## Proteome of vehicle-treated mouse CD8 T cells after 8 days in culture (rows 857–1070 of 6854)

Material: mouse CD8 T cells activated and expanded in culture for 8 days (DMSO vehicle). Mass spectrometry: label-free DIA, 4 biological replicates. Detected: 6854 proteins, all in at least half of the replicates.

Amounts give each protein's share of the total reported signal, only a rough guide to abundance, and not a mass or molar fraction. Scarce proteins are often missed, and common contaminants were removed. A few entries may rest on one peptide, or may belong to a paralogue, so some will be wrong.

Rank,Gene name,Accession,Name,Abundance (%)
857,Snrpa,Q62189,U1 small nuclear ribonucleoprotein A,0.014
858,Get3,O54984,ATPase GET3,0.013
859,Pabpn1,Q8CCS6,Polyadenylate-binding protein 2,0.013
860,Lrpprc,Q6PB66,"Leucine-rich PPR motif-containing protein, mitochondrial",0.013
861,Atp6v0d1,P51863,V-type proton ATPase subunit d 1,0.013
862,Timm50,Q9D880,Mitochondrial import inner membrane translocase subunit TIM50,0.013
863,Ctps1,P70698,CTP synthase 1,0.013
864,Brix1,Q9DCA5,Ribosome biogenesis protein BRX1 homolog,0.013
865,Ndufb4,Q9CQC7,NADH dehydrogenase [ubiquinone] 1 beta subcomplex subunit 4,0.013
866,Imp3,Q921Y2,U3 small nucleolar ribonucleoprotein protein IMP3,0.013
867,Otub1,Q7TQI3,Ubiquitin thioesterase OTUB1,0.013
868,Rad21,Q61550,Double-strand-break repair protein rad21 homolog,0.013
869,Satb1,Q60611,DNA-binding protein SATB1,0.013
870,Arhgef6/Arhgef7,Q8K4I3,Rho guanine nucleotide exchange factor 6,0.013
871,Usp39,Q3TIX9,Ubiquitin carboxyl-terminal hydrolase 39,0.013
872,Ndufa2,Q9CQ75,NADH dehydrogenase [ubiquinone] 1 alpha subcomplex subunit 2,0.013
873,Idh2,P54071,"Isocitrate dehydrogenase [NADP], mitochondrial",0.013
874,Gnb1/Gnb2,P62874,Guanine nucleotide-binding protein G(I)/G(S)/G(T) subunit beta-1,0.013
875,Far1,Q922J9,Fatty acyl-CoA reductase 1,0.013
876,Pgrmc1,O55022,Membrane-associated progesterone receptor component 1,0.013
877,Dbnl,Q62418,Drebrin-like protein,0.013
878,Dnajc8,Q6NZB0,DnaJ homolog subfamily C member 8,0.013
879,Ndufc2,Q9CQ54,NADH dehydrogenase [ubiquinone] 1 subunit C2,0.013
880,Copb2,O55029,Coatomer subunit beta',0.013
881,Tpp2,Q64514,Tripeptidyl-peptidase 2,0.013
882,Timm17b,Q9Z0V7,Mitochondrial import inner membrane translocase subunit Tim17-B,0.013
883,Xrn2,Q9DBR1,5'-3' exoribonuclease 2,0.013
884,RTRAF,Q9CQE8,"RNA transcription, translation and transport factor protein",0.013
885,Ada,P03958,Adenosine deaminase,0.013
886,Crip1,P63254,Cysteine-rich protein 1,0.013
887,Mars1,Q68FL6,"Methionine--tRNA ligase, cytoplasmic",0.013
888,Txnrd1,Q9JMH6,"Thioredoxin reductase 1, cytoplasmic",0.013
889,Por,P37040,NADPH--cytochrome P450 reductase,0.013
890,Slc7a5,Q9Z127,Large neutral amino acids transporter small subunit 1,0.013
891,Smn1,P97801,Survival motor neuron protein,0.013
892,Cand1,Q6ZQ38,Cullin-associated NEDD8-dissociated protein 1,0.013
893,Rhog,P84096,Rho-related GTP-binding protein RhoG,0.013
894,Nrm,Q8VC65,Nurim,0.013
895,Bcat2,O35855,"Branched-chain-amino-acid aminotransferase, mitochondrial",0.013
896,Nsfl1c,Q9CZ44,NSFL1 cofactor p47,0.013
897,Lss,Q8BLN5,Lanosterol synthase,0.013
898,Serbp1,Q9CY58,SERPINE1 mRNA-binding protein 1,0.013
899,Umps,P13439,Uridine 5'-monophosphate synthase,0.013
900,Rexo2,Q9D8S4,"Oligoribonuclease, mitochondrial",0.013
901,Ybx1/Ybx3,P62960,Y-box-binding protein 1,0.013
902,Cdca8,Q8BHX3,Borealin,0.013
903,Acsl5,Q8JZR0,Long-chain-fatty-acid--CoA ligase 5,0.013
904,Usp14,Q9JMA1,Ubiquitin carboxyl-terminal hydrolase 14,0.013
905,Preb,Q9WUQ2,Guanine nucleotide-exchange factor SEC12,0.013
906,Akap1,O08715,"A-kinase anchor protein 1, mitochondrial",0.013
907,Derl1,Q99J56,Derlin-1,0.013
908,Ndufa4,Q62425,Cytochrome c oxidase subunit NDUFA4,0.013
909,Acin1,Q9JIX8,Apoptotic chromatin condensation inducer in the nucleus,0.013
910,Ddx3x,Q62167,ATP-dependent RNA helicase DDX3X,0.013
911,Ndufb1,P0DN34,NADH dehydrogenase [ubiquinone] 1 beta subcomplex subunit 1,0.013
912,Atp5if1,O35143,"ATPase inhibitor, mitochondrial",0.013
913,Prpf40a,Q9R1C7,Pre-mRNA-processing factor 40 homolog A,0.013
914,Api5,O35841,Apoptosis inhibitor 5,0.013
915,Sucla2,Q9Z2I9,"Succinate--CoA ligase [ADP-forming] subunit beta, mitochondrial",0.013
916,Coro1b,Q9WUM3,Coronin-1B,0.013
917,Aimp2,Q8R010,Aminoacyl tRNA synthase complex-interacting multifunctional protein 2,0.013
918,Ddb1,Q3U1J4,DNA damage-binding protein 1,0.013
919,Cd48,P18181,CD48 antigen,0.013
920,Ddx1,Q91VR5,ATP-dependent RNA helicase DDX1,0.013
921,Rps6ka3,P18654,Ribosomal protein S6 kinase alpha-3,0.012
922,Abracl,Q4KML4,Costars family protein ABRACL,0.012
923,Nucks1,Q80XU3,Nuclear ubiquitous casein and cyclin-dependent kinase substrate 1,0.012
924,Lap3,Q9CPY7,Cytosol aminopeptidase,0.012
925,Ubtf,P25976,Nucleolar transcription factor 1,0.012
926,Gnb2,P62880,Guanine nucleotide-binding protein G(I)/G(S)/G(T) subunit beta-2,0.012
927,Smc4,Q8CG47,Structural maintenance of chromosomes protein 4,0.012
928,Gimap1,P70224,GTPase IMAP family member 1,0.012
929,Gpx1,P11352,Glutathione peroxidase 1,0.012
930,Zmpste24,Q80W54,CAAX prenyl protease 1 homolog,0.012
931,Uhrf1,Q8VDF2,E3 ubiquitin-protein ligase UHRF1,0.012
932,Mndal,D0QMC3,Myeloid cell nuclear differentiation antigen-like protein,0.012
933,Cit,P49025,Citron Rho-interacting kinase,0.012
934,Atad3a,Q925I1,ATPase family AAA domain-containing protein 3A,0.012
935,C1qbp,O35658,"Complement component 1 Q subcomponent-binding protein, mitochondrial",0.012
936,Stk26,Q99JT2,Serine/threonine-protein kinase 26,0.012
937,Tcerg1,Q8CGF7,Transcription elongation regulator 1,0.012
938,Got1,P05201,"Aspartate aminotransferase, cytoplasmic",0.012
939,Lrrc8c,Q8R502,Volume-regulated anion channel subunit LRRC8C,0.012
940,Prpf31,Q8CCF0,U4/U6 small nuclear ribonucleoprotein Prp31,0.012
941,Trpv2,Q9WTR1,Transient receptor potential cation channel subfamily V member 2,0.012
942,Prkaca/Prkacb,P05132,cAMP-dependent protein kinase catalytic subunit alpha,0.012
943,Psmc1,P62192,26S proteasome regulatory subunit 4,0.012
944,Tsfm,Q9CZR8,"Elongation factor Ts, mitochondrial",0.012
945,Fkbp8,O35465,Peptidyl-prolyl cis-trans isomerase FKBP8,0.012
946,Atf1/Creb1,P81269,Cyclic AMP-dependent transcription factor ATF-1,0.012
947,Ndufs2,Q91WD5,"NADH dehydrogenase [ubiquinone] iron-sulfur protein 2, mitochondrial",0.012
948,Ube2l3,P68037,Ubiquitin-conjugating enzyme E2 L3,0.012
949,Ncbp1,Q3UYV9,Nuclear cap-binding protein subunit 1,0.012
950,Runx3,Q64131,Runt-related transcription factor 3,0.012
951,Bin2,D3Z6Q9,Bridging integrator 2,0.012
952,Sae1,Q9R1T2,SUMO-activating enzyme subunit 1,0.012
953,Stim1,P70302,Stromal interaction molecule 1,0.012
954,Csrp1,P97315,Cysteine and glycine-rich protein 1,0.012
955,Dync1h1,Q9JHU4,Cytoplasmic dynein 1 heavy chain 1,0.012
956,Dnaja1,P63037,DnaJ homolog subfamily A member 1,0.012
957,Psmd9,Q9CR00,26S proteasome non-ATPase regulatory subunit 9,0.012
958,Rras2,P62071,Ras-related protein R-Ras2,0.012
959,Ddx47,Q9CWX9,Probable ATP-dependent RNA helicase DDX47,0.012
960,Eif3e,P60229,Eukaryotic translation initiation factor 3 subunit E,0.012
961,Themis,Q8BGW0,Protein THEMIS,0.012
962,Rab10,P61027,Ras-related protein Rab-10,0.012
963,Rab35,Q6PHN9,Ras-related protein Rab-35,0.012
964,Dynll1/Dynll2,P63168,"Dynein light chain 1, cytoplasmic",0.012
965,Rasal3,Q8C2K5,RAS protein activator like-3,0.012
966,Gmfg,Q9ERL7,Glia maturation factor gamma,0.012
967,Ppm1g,Q61074,Protein phosphatase 1G,0.012
968,Smchd1,Q6P5D8,Structural maintenance of chromosomes flexible hinge domain-containing protein 1,0.012
969,Atox1,O08997,Copper transport protein ATOX1,0.012
970,Bcl7c/Bcl7b/Bcl7a,O08664,B-cell CLL/lymphoma 7 protein family member C,0.012
971,Acot9,Q9R0X4,"Acyl-coenzyme A thioesterase 9, mitochondrial",0.012
972,Smarcc1/Smarcc2,P97496,SWI/SNF complex subunit SMARCC1,0.012
973,Pfdn2,O70591,Prefoldin subunit 2,0.012
974,Tnpo1,Q8BFY9,Transportin-1,0.012
975,Calhm6,Q8C9E8,Calcium homeostasis modulator protein 6,0.012
976,Vapa,Q9WV55,Vesicle-associated membrane protein-associated protein A,0.012
977,Ppih,Q9D868,Peptidyl-prolyl cis-trans isomerase H,0.012
978,Ddx27,Q921N6,Probable ATP-dependent RNA helicase DDX27,0.012
979,Mogs,Q80UM7,Mannosyl-oligosaccharide glucosidase,0.012
980,Lsm4,Q9QXA5,U6 snRNA-associated Sm-like protein LSm4,0.012
981,Grb2,Q60631,Growth factor receptor-bound protein 2,0.012
982,Psmb9,P28076,Proteasome subunit beta type-9,0.012
983,Magt1,Q9CQY5,Dolichyl-diphosphooligosaccharide--protein glycosyltransferase subunit MAGT1,0.012
984,Erh,P84089,Enhancer of rudimentary homolog,0.011
985,Fmr1/Fxr1/Fxr2,P35922,Fragile X messenger ribonucleoprotein 1,0.011
986,Mtnd4,P03911,NADH-ubiquinone oxidoreductase chain 4,0.011
987,Bola2,Q8BGS2,BolA-like protein 2,0.011
988,Slc29a1,Q9JIM1,Equilibrative nucleoside transporter 1,0.011
989,Il2rg,P34902,Cytokine receptor common subunit gamma,0.011
990,Eif2a,Q8BJW6,Eukaryotic translation initiation factor 2A,0.011
991,Arl8a/Arl8b,Q8VEH3,ADP-ribosylation factor-like protein 8A,0.011
992,Gart,Q64737,Trifunctional purine biosynthetic protein adenosine-3,0.011
993,Nfu1,Q9QZ23,"NFU1 iron-sulfur cluster scaffold homolog, mitochondrial",0.011
994,Usp5,P56399,Ubiquitin carboxyl-terminal hydrolase 5,0.011
995,Cyrib,Q921M7,CYFIP-related Rac1 interactor B,0.011
996,Mug1,P28665,Murinoglobulin-1,0.011
997,Aars1,Q8BGQ7,"Alanine--tRNA ligase, cytoplasmic",0.011
998,Yme1l1,O88967,ATP-dependent zinc metalloprotease YME1L1,0.011
999,Fdps,Q920E5,Farnesyl pyrophosphate synthase,0.011
1000,Rrm1,P07742,Ribonucleoside-diphosphate reductase large subunit,0.011
1001,Vwa5a,Q99KC8,von Willebrand factor A domain-containing protein 5A,0.011
1002,Pdcd10,Q8VE70,Programmed cell death protein 10,0.011
1003,Dpp4,P28843,Dipeptidyl peptidase 4,0.011
1004,Nt5c,Q9JM14,"5'(3')-deoxyribonucleotidase, cytosolic type",0.011
1005,Psmd4,O35226,26S proteasome non-ATPase regulatory subunit 4,0.011
1006,Sf3b5,Q923D4,Splicing factor 3B subunit 5,0.011
1007,Nipsnap1,O55125,Protein NipSnap homolog 1,0.011
1008,Ap2b1,Q9DBG3,AP-2 complex subunit beta,0.011
1009,Mrpl38,Q8K2M0,Large ribosomal subunit protein mL38,0.011
1010,Akr1a1,Q9JII6,Aldo-keto reductase family 1 member A1,0.011
1011,Matr3,Q8K310,Matrin-3,0.011
1012,Hnrnpdl,Q9Z130,Heterogeneous nuclear ribonucleoprotein D-like,0.011
1013,Ahsa1,Q8BK64,Activator of 90 kDa heat shock protein ATPase homolog 1,0.011
1014,Abcf2,Q99LE6,ATP-binding cassette sub-family F member 2,0.011
1015,Cmpk1,Q9DBP5,UMP-CMP kinase,0.011
1016,Hat1,Q8BY71,Histone acetyltransferase type B catalytic subunit,0.011
1017,Eif4g2,Q62448,Eukaryotic translation initiation factor 4 gamma 2,0.011
1018,Celf1,P28659,CUGBP Elav-like family member 1,0.011
1019,Rtn4,Q99P72,Reticulon-4,0.011
1020,Rbm25,B2RY56,RNA-binding protein 25,0.011
1021,Psme3,P61290,Proteasome activator complex subunit 3,0.011
1022,Nhp2,Q9CRB2,H/ACA ribonucleoprotein complex subunit 2,0.011
1023,Tia1/Tial1,P52912,Cytotoxic granule associated RNA binding protein TIA1,0.011
1024,Nxf1,Q99JX7,Nuclear RNA export factor 1,0.011
1025,Ndufa9,Q9DC69,"NADH dehydrogenase [ubiquinone] 1 alpha subcomplex subunit 9, mitochondrial",0.011
1026,Psip1,Q99JF8,PC4 and SFRS1-interacting protein,0.011
1027,Elmo1,Q8BPU7,Engulfment and cell motility protein 1,0.011
1028,Alg5,Q9DB25,Dolichyl-phosphate beta-glucosyltransferase,0.011
1029,Rpia,P47968,Ribose-5-phosphate isomerase,0.011
1030,Mtpn,P62774,Myotrophin,0.011
1031,Slc1a5,P51912,Neutral amino acid transporter B(0),0.011
1032,Gusb,P12265,Beta-glucuronidase,0.011
1033,Sfxn3,Q91V61,Sideroflexin-3,0.011
1034,Capn1,O35350,Calpain-1 catalytic subunit,0.011
1035,Arf5,P84084,ADP-ribosylation factor 5,0.011
1036,Ptbp3,Q8BHD7,Polypyrimidine tract-binding protein 3,0.011
1037,Dcps,Q9DAR7,m7GpppX diphosphatase,0.011
1038,Ndufv1,Q91YT0,"NADH dehydrogenase [ubiquinone] flavoprotein 1, mitochondrial",0.011
1039,Spcs1,Q9D958,Signal peptidase complex subunit 1,0.011
1040,Prpf4,Q9DAW6,U4/U6 small nuclear ribonucleoprotein Prp4,0.011
1041,Prmt5,Q8CIG8,Protein arginine N-methyltransferase 5,0.011
1042,Atp4a/Atp1a1/Atp1a4,Q64436,Potassium-transporting ATPase alpha chain 1,0.011
1043,Rfc2,Q9WUK4,Replication factor C subunit 2,0.011
1044,Tgtp2/Tgtp1,Q3T9E4,T-cell-specific guanine nucleotide triphosphate-binding protein 2,0.011
1045,Ddx46,Q569Z5,Probable ATP-dependent RNA helicase DDX46,0.011
1046,Sh3bp1,P55194,SH3 domain-binding protein 1,0.011
1047,Farsb,Q9WUA2,Phenylalanine--tRNA ligase beta subunit,0.011
1048,Iars2,Q8BIJ6,"Isoleucine--tRNA ligase, mitochondrial",0.011
1049,Mbd2,Q9Z2E1,Methyl-CpG-binding domain protein 2,0.011
1050,Gtpbp1,O08582,GTP-binding protein 1,0.011
1051,Lmnb2,P21619,Lamin-B2,0.011
1052,Ctsz,Q9WUU7,Cathepsin Z,0.011
1053,Tm9sf3,Q9ET30,Transmembrane 9 superfamily member 3,0.011
1054,Lsm3,P62311,U6 snRNA-associated Sm-like protein LSm3,0.011
1055,Cacybp,Q9CXW3,Calcyclin-binding protein,0.011
1056,Oat,P29758,"Ornithine aminotransferase, mitochondrial",0.011
1057,Rfc3,Q8R323,Replication factor C subunit 3,0.011
1058,Sars1,P26638,"Serine--tRNA ligase, cytoplasmic",0.011
1059,Flnb,Q80X90,Filamin-B,0.01
1060,Agk,Q9ESW4,"Acylglycerol kinase, mitochondrial",0.01
1061,Chmp2a,Q9DB34,Charged multivesicular body protein 2a,0.01
1062,Cpsf6,Q6NVF9,Cleavage and polyadenylation specificity factor subunit 6,0.01
1063,Gclm,O09172,Glutamate--cysteine ligase regulatory subunit,0.01
1064,Rab6a/Rab6b,P35279,Ras-related protein Rab-6A,0.01
1065,Rangap1,P46061,Ran GTPase-activating protein 1,0.01
1066,Pycr2,Q922Q4,Pyrroline-5-carboxylate reductase 2,0.01
1067,Dnaja2,Q9QYJ0,DnaJ homolog subfamily A member 2,0.01
1068,Eif3l,Q8QZY1,Eukaryotic translation initiation factor 3 subunit L,0.01
1069,Gpx4,O70325,Phospholipid hydroperoxide glutathione peroxidase GPX4,0.01
1070,Rab33b,O35963,Ras-related protein Rab-33B,0.01